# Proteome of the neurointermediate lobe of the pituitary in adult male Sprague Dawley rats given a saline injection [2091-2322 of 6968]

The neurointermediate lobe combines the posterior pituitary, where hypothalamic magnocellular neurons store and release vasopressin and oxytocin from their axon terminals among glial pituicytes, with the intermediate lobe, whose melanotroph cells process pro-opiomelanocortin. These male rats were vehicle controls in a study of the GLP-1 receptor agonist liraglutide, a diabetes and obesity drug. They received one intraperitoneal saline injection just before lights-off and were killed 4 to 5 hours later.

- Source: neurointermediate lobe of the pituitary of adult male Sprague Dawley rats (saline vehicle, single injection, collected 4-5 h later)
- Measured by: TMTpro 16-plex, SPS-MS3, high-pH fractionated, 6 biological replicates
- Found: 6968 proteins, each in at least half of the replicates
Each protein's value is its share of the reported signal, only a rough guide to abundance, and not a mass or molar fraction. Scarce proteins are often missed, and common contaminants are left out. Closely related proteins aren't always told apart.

| Gene | Protein | Abundance (%) |
| --- | --- | --- |
| Rasal1 | RAS protein activator like 1 (GAP1 like) (Predicted) | 0.013 |
| Fto | Alpha-ketoglutarate-dependent dioxygenase FTO | 0.013 |
| Prpf3 | U4/U6 small nuclear ribonucleoprotein Prp3 | 0.013 |
| Herc4 | Probable E3 ubiquitin-protein ligase HERC4 | 0.013 |
| Magi1 | Membrane-associated guanylate kinase, WW and PDZ domain-containing protein 1 | 0.013 |
| Adam22 | ADAM metallopeptidase domain 22 | 0.013 |
| Nipsnap1 | Nipsnap homolog 1 | 0.013 |
| Fbxo2 | F-box protein 2 | 0.013 |
| Zfp512 | Zinc finger protein 512 | 0.013 |
| Cadm2 | Cell adhesion molecule 2 | 0.013 |
| Jpt2 | Jupiter microtubule associated homolog 2 | 0.013 |
| Bckdha | 2-oxoisovalerate dehydrogenase subunit alpha, mitochondrial | 0.013 |
| Pitpnm1 | Membrane-associated phosphatidylinositol transfer protein 1 | 0.013 |
| Apoo | Apolipoprotein O | 0.013 |
| S100b | Protein S100-B | 0.013 |
| Pgm2l1 | Phosphoglucomutase 2-like 1 | 0.013 |
| Carmil1 | Capping protein regulator and myosin 1 linker 1 | 0.013 |
| Fam3c | Protein FAM3C | 0.013 |
| Wdr6 | tRNA (34-2'-O)-methyltransferase regulator WDR6 | 0.013 |
| Mrpl12 | Mitochondrial ribosomal protein L12 | 0.013 |
| Nap1l5 | Nucleosome assembly protein 1-like 5 | 0.013 |
| Purb | Transcriptional activator protein Pur-beta | 0.013 |
| Endod1 | Endonuclease domain-containing 1 | 0.013 |
| Mavs | Mitochondrial antiviral-signaling protein | 0.013 |
| Hook1 | Hook homolog 1 (Drosophila) (Predicted) | 0.013 |
| Stx3 | Syntaxin-3 | 0.013 |
| Ncln | Nicalin | 0.013 |
| ENSRNOG00000063112 | UDP-glucose glycoprotein glucosyltransferase 2 | 0.013 |
| Kank4 | KN motif and ankyrin repeat domains 4 | 0.013 |
| Trpv2 | Transient receptor potential cation channel subfamily V member 2 | 0.013 |
| Dhx36 | ATP-dependent DNA/RNA helicase DHX36 | 0.013 |
| Nipsnap2 | Glioblastoma amplified sequence | 0.013 |
| Ptk2 | Focal adhesion kinase 1 | 0.013 |
| Ndrg1 | Protein NDRG1 | 0.013 |
| Stk38l | non-specific serine/threonine protein kinase | 0.013 |
| Usp39 | Ubiquitin specific protease 39 (Predicted), isoform CRA_b | 0.013 |
| Bub3 | BUB3 mitotic checkpoint protein | 0.013 |
| Zc2hc1a | Zinc finger, C2HC-type-containing 1A | 0.012 |
| Opcml | Opioid-binding protein/cell adhesion molecule | 0.012 |
| Arf5 | ADP-ribosylation factor 5 | 0.012 |
| Eif3k | Eukaryotic translation initiation factor 3, subunit K | 0.012 |
| Pgghg | Protein-glucosylgalactosylhydroxylysine glucosidase | 0.012 |
| Ctps1 | CTP synthase 1 | 0.012 |
| Fam20b | FAM20B, glycosaminoglycan xylosylkinase | 0.012 |
| Nup62 | Nuclear pore glycoprotein p62 | 0.012 |
| Washc4 | WASH complex subunit 4 | 0.012 |
| Blvra | Biliverdin reductase A | 0.012 |
| Hdhd2 | Immediate early response 3-interacting protein 1 | 0.012 |
| Psmb1 | Proteasome subunit beta | 0.012 |
| Itgb4 | Integrin beta | 0.012 |
| Dis3 | DIS3 homolog, exosome endoribonuclease and 3'-5' exoribonuclease | 0.012 |
| Kpna6 | Importin subunit alpha | 0.012 |
| Nup133 | Nucleoporin 133 | 0.012 |
| Rcn3 | Reticulocalbin-3 | 0.012 |
| Atad1 | Outer mitochondrial transmembrane helix translocase | 0.012 |
| Slc39a10 | Solute carrier family 39 member 10 | 0.012 |
| Arf6 | ADP-ribosylation factor 6 | 0.012 |
| Prkacb | cAMP-dependent protein kinase catalytic subunit beta | 0.012 |
| Tsc22d1 | TSC22 domain family protein 1 | 0.012 |
| Spryd7 | SPRY domain-containing protein 7 | 0.012 |
| Lpcat2 | Lysophosphatidylcholine acyltransferase 2 | 0.012 |
| Itpa | Inosine triphosphate pyrophosphatase | 0.012 |
| Ranbp6 | RAN-binding protein 6 | 0.012 |
| Arid1a | AT-rich interaction domain 1A | 0.012 |
| Nfkb1 | Nuclear factor NF-kappa-B p105 subunit | 0.012 |
| Mtmr6 | Myotubularin-related protein 6 | 0.012 |
| Cd59 | CD59 glycoprotein | 0.012 |
| Hnrnph3 | Heterogeneous nuclear ribonucleoprotein H3 | 0.012 |
| Ppp1r12c | Protein phosphatase 1 regulatory subunit | 0.012 |
| Pip5k1c | Phosphatidylinositol 4-phosphate 5-kinase type-1 gamma | 0.012 |
| Pdpr | Pyruvate dehydrogenase phosphatase regulatory subunit | 0.012 |
| Pon1 | Serum paraoxonase/arylesterase 1 | 0.012 |
| Syt7 | Synaptotagmin-7 | 0.012 |
| Fam136a | Protein FAM136A | 0.012 |
| Cnpy2 | Canopy FGF-signaling regulator 2 | 0.012 |
| Cog7 | Conserved oligomeric Golgi complex subunit 7 | 0.012 |
| Prpf31 | PRP31 pre-mRNA processing factor 31 homolog (Yeast) (Predicted) | 0.012 |
| Ptgr1 | Prostaglandin reductase 1 | 0.012 |
| Armc6 | Armadillo repeat containing 6 | 0.012 |
| Rhog | Ras homolog family member G | 0.012 |
| Slit1 | Slit homolog 1 protein | 0.012 |
| Nbeal1 | Neurobeachin-like 1 | 0.012 |
| Cend1 | Cell cycle exit and neuronal differentiation protein 1 | 0.012 |
| Zfr | Zinc finger RNA-binding protein | 0.012 |
| Micu1 | Calcium uptake protein 1, mitochondrial | 0.012 |
| Rabgef1 | RAB guanine nucleotide exchange factor (GEF) 1 (Predicted), isoform CRA_a | 0.012 |
| Xrn2 | 5'-3' exoribonuclease | 0.012 |
| Ociad1 | OCIA domain-containing protein 1 | 0.012 |
| Pdxp | Chronophin | 0.012 |
| Cntn4 | Contactin-4 | 0.012 |
| Ranbp3 | RAN-binding protein 3 | 0.012 |
| Ndrg2 | Protein NDRG2 | 0.012 |
| Ergic1 | Endoplasmic reticulum-golgi intermediate compartment 1 | 0.012 |
| Adprh | ADP-ribosylhydrolase ARH1 | 0.012 |
| Edc4 | Enhancer of mRNA-decapping protein 4 | 0.012 |
| Ndufb7 | NADH dehydrogenase [ubiquinone] 1 beta subcomplex subunit 7 | 0.012 |
| Il27ra | Paralemmin 3 | 0.012 |
| Mapre1 | Microtubule-associated protein RP/EB family member 1 | 0.012 |
| Umps | Uridine 5'-monophosphate synthase | 0.012 |
| Mark3 | Non-specific serine/threonine protein kinase | 0.012 |
| Fnbp1l | Formin-binding protein 1-like | 0.012 |
| Sik3 | Non-specific serine/threonine protein kinase | 0.012 |
| Tbce | Tubulin-specific chaperone E | 0.012 |
| Gdap1l1 | Ganglioside-induced differentiation-associated protein 1-like 1 | 0.012 |
| Tsn | Translin | 0.012 |
| Apip | Methylthioribulose-1-phosphate dehydratase | 0.012 |
| Hid1 | HID1 domain-containing | 0.012 |
| Ctss | Cathepsin S | 0.012 |
| Ptpra | Receptor-type tyrosine-protein phosphatase alpha | 0.012 |
| Sympk | Symplekin scaffold protein | 0.012 |
| Peg3 | Paternally-expressed 3 | 0.012 |
| Rdh14 | Retinol dehydrogenase 14 | 0.012 |
| Aip | AH receptor-interacting protein | 0.012 |
| Kpna3 | Importin subunit alpha | 0.012 |
| Cadm1 | Cell adhesion molecule 1 | 0.012 |
| Bag2 | BAG cochaperone 2 | 0.012 |
| Cops6 | COP9 signalosome complex subunit 6 | 0.012 |
| Synrg | Synergin gamma | 0.012 |
| Tsc2 | Tuberin | 0.012 |
| Chchd6 | MICOS complex subunit Mic25 | 0.012 |
| U2surp | U2 snRNP-associated SURP domain-containing | 0.012 |
| Dmd | Dystrophin | 0.012 |
| Trappc9 | Trafficking protein particle complex subunit 9 | 0.012 |
| Cd151 | CD151 antigen | 0.012 |
| Ssbp1 | Single-stranded DNA-binding protein, mitochondrial | 0.012 |
| Rbbp9 | Serine hydrolase RBBP9 | 0.012 |
| P16391 | RT1 class I histocompatibility antigen, AA alpha chain | 0.012 |
| Timm50 | Translocase of inner mitochondrial membrane 50 | 0.012 |
| Irf2bpl | Probable E3 ubiquitin-protein ligase IRF2BPL | 0.012 |
| Snx30 | Sorting nexin-30 | 0.012 |
| Brox | BRO1 domain-containing protein BROX | 0.012 |
| Ass1 | Argininosuccinate synthase | 0.012 |
| Rpl18 | Large ribosomal subunit protein eL18 | 0.012 |
| Csnk1a1 | Casein kinase 1, alpha 1, isoform CRA_e | 0.012 |
| Setd3 | Actin-histidine N-methyltransferase | 0.012 |
| Serpinf2 | Serpin family F member 2 | 0.012 |
| Ctsc | Dipeptidyl peptidase 1 | 0.012 |
| Ada | Adenosine deaminase | 0.012 |
| Abraxas2 | Abraxas 2, BRISC complex subunit | 0.012 |
| Tmem263 | Transmembrane protein 263 | 0.012 |
| Ddi2 | DNA damage-inducible 1 homolog 2 | 0.012 |
| Prrc2a | Protein PRRC2A | 0.012 |
| Atp6v1f | V-type proton ATPase subunit F | 0.012 |
| Grb2 | Growth factor receptor-bound protein 2 | 0.012 |
| Gad2 | Glutamate decarboxylase 2 | 0.012 |
| Stxbp3 | Syntaxin binding protein 3, isoform CRA_a | 0.012 |
| Ndufa6 | NADH dehydrogenase [ubiquinone] 1 alpha subcomplex subunit 6 | 0.012 |
| Itih5 | Inter-alpha-trypsin inhibitor heavy chain 5 | 0.012 |
| Papss1 | 3'-phosphoadenosine 5'-phosphosulfate synthase 1 | 0.012 |
| Postn | Periostin | 0.012 |
| Rrm1 | Ribonucleoside-diphosphate reductase | 0.012 |
| Chid1 | Chitinase domain-containing protein 1 | 0.012 |
| Pgrmc2 | Membrane-associated progesterone receptor component 2 | 0.012 |
| Kdm1a | Lysine-specific histone demethylase | 0.012 |
| Cul4a | Cullin 4A | 0.012 |
| Rab5c | RAB5C, member RAS oncogene family | 0.012 |
| Zfp37 | Zinc finger protein 37 | 0.012 |
| Lgi3 | Leucine-rich repeat LGI family, member 3 | 0.012 |
| Ddx23 | RNA helicase | 0.012 |
| Gnb3 | Guanine nucleotide-binding protein G(I)/G(S)/G(T) subunit beta-3 | 0.012 |
| Ppih | Peptidylprolyl isomerase H | 0.012 |
| Grhpr | Glyoxylate and hydroxypyruvate reductase | 0.012 |
| Crip2 | Cysteine-rich protein 2 | 0.012 |
| Rmdn2 | Regulator of microtubule dynamics protein 2 | 0.012 |
| AABR07044388.2 | Tenascin XB | 0.012 |
| Alkal2 | ALK and LTK ligand 2 | 0.012 |
| Nutf2 | Nuclear transport factor 2 | 0.012 |
| Elmo2 | Engulfment and cell motility 2 | 0.012 |
| Sh3gl1 | Endophilin-A2 | 0.012 |
| Ociad2 | OCIA domain-containing 2 | 0.012 |
| Specc1l | Cytospin-A | 0.012 |
| Sparc |  | 0.012 |
| Skic8 | Superkiller complex protein 8 | 0.012 |
| Pfdn1 | Prefoldin 1 (Predicted) | 0.012 |
| Strip1 | Striatin-interacting protein 1 | 0.012 |
| Ly6h | Lymphocyte antigen 6 family member H | 0.012 |
| Brsk2 | Serine/threonine-protein kinase BRSK2 | 0.012 |
| Tubgcp2 | Gamma-tubulin complex component | 0.012 |
| Srrm1 | Serine and arginine repetitive matrix 1 | 0.012 |
| Tmx3 | Thioredoxin-related transmembrane protein 3 | 0.012 |
| Nsun2 | tRNA (cytosine(34)-C(5))-methyltransferase | 0.011 |
| Gga2 | Golgi associated, gamma adaptin ear containing, ARF binding protein 2, isoform CRA_a | 0.011 |
| Khdrbs1 | KH domain-containing, RNA-binding, signal transduction-associated protein 1 | 0.011 |
| Snx27 | Sorting nexin-27 | 0.011 |
| Prrc1 | Protein PRRC1 | 0.011 |
| Arsb | Arylsulfatase B | 0.011 |
| Atad3a | ATPase family AAA domain-containing protein 3A | 0.011 |
| Col18a1 | Collagen type XVIII alpha 1 chain | 0.011 |
| Cyp20a1 | Cytochrome P450 20A1 | 0.011 |
| Clybl | Citramalyl-CoA lyase, mitochondrial | 0.011 |
| Nudcd1 | NudC domain-containing protein 1 | 0.011 |
| Naca | Nascent polypeptide-associated complex subunit alpha | 0.011 |
| Tas1r2 | Taste receptor type 1 member 2 | 0.011 |
| Abhd11 | Abhydrolase domain-containing 11 | 0.011 |
| Rnf214 | Ring finger protein 214 | 0.011 |
| Nucks1 | Nuclear ubiquitous casein and cyclin-dependent kinase substrate 1 | 0.011 |
| Scarb2 | Lysosome membrane protein 2 | 0.011 |
| Serpine2 | Glia-derived nexin | 0.011 |
| Dnajc9 | DnaJ heat shock protein family (Hsp40) member C9 | 0.011 |
| Pfkfb2 | 6-phosphofructo-2-kinase/fructose-2,6-bisphosphatase 2 | 0.011 |
| Mtpn | Myotrophin | 0.011 |
| Pcdh1 | Protocadherin 1 | 0.011 |
| Nagk | N-acetyl-D-glucosamine kinase | 0.011 |
| Akr1c9 | 3-alpha-hydroxysteroid dehydrogenase | 0.011 |
| Gfer | FAD-linked sulfhydryl oxidase ALR | 0.011 |
| Sarnp | SAP domain-containing ribonucleoprotein | 0.011 |
| Asap1 | Arf-GAP with SH3 domain, ANK repeat and PH domain-containing protein 1 | 0.011 |
| Slc9a3r2 | Na(+)/H(+) exchange regulatory cofactor NHE-RF2 | 0.011 |
| Numb | Protein numb homolog | 0.011 |
| Plch1 | Phosphoinositide phospholipase C | 0.011 |
| Rmdn3 | Regulator of microtubule dynamics protein 3 | 0.011 |
| Tsc1 | Hamartin | 0.011 |
| Sirt2 | NAD-dependent protein deacetylase | 0.011 |
| Bcat1 | Branched-chain-amino-acid aminotransferase, cytosolic | 0.011 |
| Setd7 | SET domain-containing 7, histone lysine methyltransferase | 0.011 |
| Dennd4c | DENN domain-containing 4C | 0.011 |
| Cope | COPI coat complex subunit epsilon | 0.011 |
| Iscu | Iron-sulfur cluster assembly enzyme | 0.011 |
| Clcn6 | Chloride channel protein | 0.011 |
| Hsd17b11 | Estradiol 17-beta-dehydrogenase 11 | 0.011 |
| Serpina6 | Corticosteroid-binding globulin | 0.011 |
| Gpcpd1 | Glycerophosphocholine phosphodiesterase GPCPD1 | 0.011 |
| Map7d1 | MAP7 domain-containing protein 1 | 0.011 |
| Chp1 | Calcineurin B homologous protein 1 | 0.011 |
| Mydgf | Myeloid-derived growth factor | 0.011 |
| Snw1 | SNW domain-containing protein 1 | 0.011 |
| Rpa1 | Replication protein A subunit | 0.011 |
| Ppp1r8 | Protein phosphatase 1, regulatory (Inhibitor) subunit 8 | 0.011 |
| Hnrnph2 | Heterogeneous nuclear ribonucleoprotein H2 | 0.011 |
| Fhit | Bis(5'-adenosyl)-triphosphatase | 0.011 |
| Ndufaf1 | Complex I intermediate-associated protein 30, mitochondrial | 0.011 |
| Ubac1 | Ubiquitin-associated domain-containing protein 1 | 0.011 |